Rattus norvegicus Sodium/potassium-transporting ATPase subunit alpha-4 (Atp1a4) [Q64541]

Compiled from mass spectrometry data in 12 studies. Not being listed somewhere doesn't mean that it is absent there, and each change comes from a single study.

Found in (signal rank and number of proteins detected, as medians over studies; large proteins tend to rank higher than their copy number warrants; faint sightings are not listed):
trigeminal ganglion | #59 of 4800 (1 study)
frontal cortex | #98 of 4800 (1 study)
cerebellar white matter | #490 of 4900 (1 study)
cerebellum molecular layer | #700 of 5100 (1 study)
kidney | #1100 of 2900 (3 studies, 550 to 1700)
brain | #1400 of 3100 (4 studies, 480 to 2400)
spermatids | #1700 of 4200 (1 study)
spermatocytes | #1900 of 4300 (1 study)
testis | #2000 of 4200 (2 studies, 1300 to 2600)
liver | #2700 of 4900 (2 studies, 1800 to 3600)
hippocampus | #4100 of 8500 (2 studies, 2900 to 5300)

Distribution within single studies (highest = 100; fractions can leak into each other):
kidney 100, heart 38, brain 23, liver 8, down to testis 2
skeletal muscle 100, kidney 79, testis 40

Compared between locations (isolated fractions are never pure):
Rattus norvegicus | lung vs kidney | quantified only in kidney (n=4)
Rattus norvegicus | testis vs liver, both fresh frozen | quantified only in testis frozen (n=4)
Rattus norvegicus | testis vs kidney | 1.8× lower (n=4)